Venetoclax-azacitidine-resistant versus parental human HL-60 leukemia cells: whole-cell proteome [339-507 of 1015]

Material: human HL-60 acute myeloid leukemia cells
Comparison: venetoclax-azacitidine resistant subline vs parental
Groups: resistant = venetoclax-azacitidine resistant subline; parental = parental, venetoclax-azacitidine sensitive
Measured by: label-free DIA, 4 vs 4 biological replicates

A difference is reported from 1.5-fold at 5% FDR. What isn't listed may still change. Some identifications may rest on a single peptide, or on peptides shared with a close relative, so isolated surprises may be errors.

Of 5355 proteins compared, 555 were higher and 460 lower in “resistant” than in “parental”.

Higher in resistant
HERC4 — 2.3-fold, 4/4 agree, q=0.0003
SMTN — 2.3-fold, 4/4 agree, q=0.0001
CARD19 — 2.3-fold, 4/4 agree, q=0.0001
ANXA1 — 2.3-fold, 4/4 agree, q=7e-05
JADE2 — 2.3-fold, 4/4 agree, q=0.009
PRRC1 — 2.3-fold, 4/4 agree, q=0.0007
MVK — 2.3-fold, 4/4 agree, q=1e-05
HSD17B4 — 2.2-fold, 4/4 agree, q=1e-05
PRADC1 — 2.2-fold, 4/4 agree, q=0.003
RRBP1 — 2.2-fold, 4/4 agree, q=0.002
IFIH1 — 2.2-fold, 4/4 agree, q=0.005
RET — 2.2-fold, 4/4 agree, q=0.0005
LETMD1 — 2.2-fold, 4/4 agree, q=0.003
GLO1 — 2.2-fold, 4/4 agree, q=7e-06
NMNAT1 — 2.2-fold, 4/4 agree, q=0.0005
MICAL1 — 2.2-fold, 4/4 agree, q=0.003
GNPDA1 — 2.2-fold, 4/4 agree, q=0.03
PSAP — 2.2-fold, 4/4 agree, q=0.01
ASAH1 — 2.2-fold, 4/4 agree, q=3e-06
TMEM205 — 2.2-fold, 4/4 agree, q=5e-05
PLD1 — 2.2-fold, 4/4 agree, q=0.0004
FOXRED1 — 2.2-fold, 3/3 agree, q=0.03
EML2 — 2.2-fold, 4/4 agree, q=8e-06
SLC25A20 — 2.2-fold, 4/4 agree, q=2e-06
POGLUT2 — 2.2-fold, 4/4 agree, q=3e-05
GLB1 — 2.1-fold, 4/4 agree, q=0.0003
THEMIS2 — 2.1-fold, 4/4 agree, q=0.004
CST3 — 2.1-fold, 4/4 agree, q=0.0002
EPHX1 — 2.1-fold, 4/4 agree, q=0.005
PDIA5 — 2.1-fold, 4/4 agree, q=5e-06
TAP2 — 2.1-fold, 4/4 agree, q=0.002
AK3 — 2.1-fold, 4/4 agree, q=0.0006
SP110 — 2.1-fold, 4/4 agree, q=0.0003
NNT — 2.1-fold, 4/4 agree, q=4e-06
HEBP1 — 2.1-fold, 4/4 agree, q=1e-05
B3GAT3 — 2.1-fold, 4/4 agree, q=3e-06
GABPB2 — 2.1-fold, 4/4 agree, q=0.003
SPIRE1 — 2.1-fold, 4/4 agree, q=0.03
RECQL5 — 2.1-fold, 4/4 agree, q=0.03
HPCAL1 — 2.1-fold, 4/4 agree, q=2e-05
MASTL — 2.1-fold, 4/4 agree, q=0.008
MCU — 2.1-fold, 4/4 agree, q=0.0002
CEP55 — 2.1-fold, 4/4 agree, q=0.003
KIF20A — 2.1-fold, 4/4 agree, q=7e-06
GNS — 2.1-fold, 4/4 agree, q=3e-06
TST — 2.1-fold, 4/4 agree, q=2e-05
OTUD7B — 2.1-fold, 4/4 agree, q=0.0004
PGS1 — 2.1-fold, 4/4 agree, q=0.005
CTSC — 2.1-fold, 4/4 agree, q=7e-06
HS1BP3 — 2.1-fold, 4/4 agree, q=0.0002
HJURP — 2.1-fold, 4/4 agree, q=0.0006
FYB1 — 2.1-fold, 4/4 agree, q=0.001
STX7 — 2.1-fold, 4/4 agree, q=2e-06
MUTYH — 2-fold, 4/4 agree, q=0.001
TNFAIP8 — 2-fold, 4/4 agree, q=0.0003
DYNLT1 — 2-fold, 4/4 agree, q=6e-05
GCA — 2-fold, 4/4 agree, q=7e-06
SDHB — 2-fold, 4/4 agree, q=7e-06
PSMB9 — 2-fold, 4/4 agree, q=4e-06
VDAC3 — 2-fold, 4/4 agree, q=0.009
DCXR — 2-fold, 4/4 agree, q=3e-06
IFT25 — 2-fold, 4/4 agree, q=0.002
IDH3G — 2-fold, 4/4 agree, q=0.004
NPC2 — 2-fold, 4/4 agree, q=0.0003
TAPBP — 2-fold, 4/4 agree, q=1e-05
ZDHHC12 — 2-fold, 4/4 agree, q=0.02
TARS2 — 2-fold, 4/4 agree, q=8e-06
LGALS9 — 2-fold, 4/4 agree, q=7e-06
PDP1 — 2-fold, 4/4 agree, q=0.007
POLM — 2-fold, 4/4 agree, q=0.02
DECR1 — 2-fold, 4/4 agree, q=1e-05
MRPS17 — 2-fold, 4/4 agree, q=0.0004
HOMER3 — 2-fold, 4/4 agree, q=0.0005
SIL1 — 2-fold, 4/4 agree, q=0.004
SDHA — 2-fold, 4/4 agree, q=0.005
SETDB1 — 2-fold, 4/4 agree, q=3e-05
TRAPPC6A — 2-fold, 4/4 agree, q=0.0007
OSGEPL1 — 2-fold, 4/4 agree, q=0.004
CTSA — 2-fold, 4/4 agree, q=7e-06
S100A6 — 2-fold, 4/4 agree, q=0.02
GATD3 — 2-fold, 4/4 agree, q=4e-05
SIDT2 — 2-fold, 4/4 agree, q=0.007
FKBP8 — 2-fold, 4/4 agree, q=0.003
NIPSNAP3A — 2-fold, 4/4 agree, q=0.0006
PGM1 — 2-fold, 4/4 agree, q=1e-05

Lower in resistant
SLC16A10 — 2.2-fold, 3/3 agree, q=0.04
USP38 — 2.2-fold, 2/2 agree, q=0.006
CCDC117 — 2.1-fold, 4/4 agree, q=0.009
PDLIM2 — 2.1-fold, 4/4 agree, q=0.004
DOK3 — 2.1-fold, 4/4 agree, q=4e-05
ABCB10 — 2.1-fold, 4/4 agree, q=1e-05
BTF3 — 2.1-fold, 4/4 agree, q=6e-05
PRAM1 — 2.1-fold, 4/4 agree, q=0.0001
TYMS — 2.1-fold, 4/4 agree, q=0.0005
SETD7 — 2.1-fold, 3/3 agree, q=0.004
ARRB2 — 2.1-fold, 4/4 agree, q=4e-05
TBC1D4 — 2.1-fold, 4/4 agree, q=1e-05
SEPTIN1 — 2.1-fold, 4/4 agree, q=2e-05
UNG — 2.1-fold, 4/4 agree, q=0.0003
SLC7A6OS — 2.1-fold, 4/4 agree, q=0.0005
MTA1 — 2.1-fold, 4/4 agree, q=0.002
BUD13 — 2.1-fold, 4/4 agree, q=0.004
MSL1 — 2.1-fold, 4/4 agree, q=0.003
SKA3 — 2.1-fold, 3/3 agree, q=0.02
AHNAK — 2.1-fold, 4/4 agree, q=3e-05
ACBD6 — 2-fold, 4/4 agree, q=5e-05
CIAO2A — 2-fold, 4/4 agree, q=0.001
SZRD1 — 2-fold, 4/4 agree, q=0.003
GMPS — 2-fold, 4/4 agree, q=0.04
RPL31 — 2-fold, 4/4 agree, q=0.01
MEF2D — 2-fold, 4/4 agree, q=0.0003
SRRM2 — 2-fold, 4/4 agree, q=0.0002
THAP4 — 2-fold, 4/4 agree, q=0.008
NAA10 — 2-fold, 4/4 agree, q=0.01
TREX1 — 2-fold, 3/3 agree, q=0.009
PCLAF — 2-fold, 4/4 agree, q=0.002
IFNGR1 — 2-fold, 4/4 agree, q=0.004
MYB — 2-fold, 4/4 agree, q=0.006
COX18 — 2-fold, 4/4 agree, q=0.02
LAGE3 — 2-fold, 4/4 agree, q=0.05
MBD4 — 2-fold, 2/2 agree, q=0.01
MAP3K1 — 2-fold, 4/4 agree, q=0.0006
CLASRP — 2-fold, 4/4 agree, q=0.04
GTF3C1 — 2-fold, 4/4 agree, q=0.0006
ZNF281 — 2-fold, 4/4 agree, q=0.001
SLC7A1 — 2-fold, 4/4 agree, q=7e-05
ZNF106 — 2-fold, 3/3 agree, q=0.01
STAP1 — 2-fold, 4/4 agree, q=0.0005
LUC7L2 — 2-fold, 4/4 agree, q=0.002
SUPT7L — 2-fold, 4/4 agree, q=0.003
IREB2 — 2-fold, 4/4 agree, q=0.0003
METAP2 — 2-fold, 4/4 agree, q=0.007
GATAD2A — 2-fold, 4/4 agree, q=0.002
TNRC6A — 2-fold, 4/4 agree, q=0.001
UQCC4 — 1.9-fold, 4/4 agree, q=0.01
SLC27A6 — 1.9-fold, 4/4 agree, q=2e-05
FUT4 — 1.9-fold, 4/4 agree, q=0.006
E2F6 — 1.9-fold, 3/3 agree, q=0.006
KNSTRN — 1.9-fold, 4/4 agree, q=0.004
EIF4EBP1 — 1.9-fold, 4/4 agree, q=0.001
SRXN1 — 1.9-fold, 4/4 agree, q=0.0001
SAPCD2 — 1.9-fold, 4/4 agree, q=0.01
MED25 — 1.9-fold, 4/4 agree, q=0.02
DPYSL2 — 1.9-fold, 4/4 agree, q=3e-05
HACD2 — 1.9-fold, 4/4 agree, q=0.002
E2F4 — 1.9-fold, 4/4 agree, q=1e-05
HSPA4L — 1.9-fold, 4/4 agree, q=2e-06
ZNF598 — 1.9-fold, 4/4 agree, q=6e-06
YBX3 — 1.9-fold, 4/4 agree, q=5e-05
BST2 — 1.9-fold, 3/3 agree, q=0.004
IFRD2 — 1.9-fold, 4/4 agree, q=0.0008
SPART — 1.9-fold, 4/4 agree, q=6e-06
CDK5RAP2 — 1.9-fold, 4/4 agree, q=0.007
ZNHIT2 — 1.9-fold, 4/4 agree, q=5e-05
JPT2 — 1.9-fold, 4/4 agree, q=4e-05
STEEP1 — 1.9-fold, 4/4 agree, q=0.01
RSRC1 — 1.9-fold, 4/4 agree, q=0.0007
CSNK1E — 1.9-fold, 4/4 agree, q=0.001
SPTBN2 — 1.9-fold, 4/4 agree, q=0.0001
CRYBG1 — 1.9-fold, 4/4 agree, q=0.0001
WDR73 — 1.9-fold, 4/4 agree, q=0.02
ZNF330 — 1.9-fold, 4/4 agree, q=0.0005
TXNL4A — 1.9-fold, 4/4 agree, q=0.02
CCNA2 — 1.9-fold, 4/4 agree, q=0.004
TMEM201 — 1.9-fold, 4/4 agree, q=0.02
PABPC1 — 1.9-fold, 4/4 agree, q=0.002
GPATCH4 — 1.9-fold, 4/4 agree, q=9e-05
YAF2 — 1.9-fold, 3/3 agree, q=0.01
NAP1L1 — 1.9-fold, 4/4 agree, q=0.0004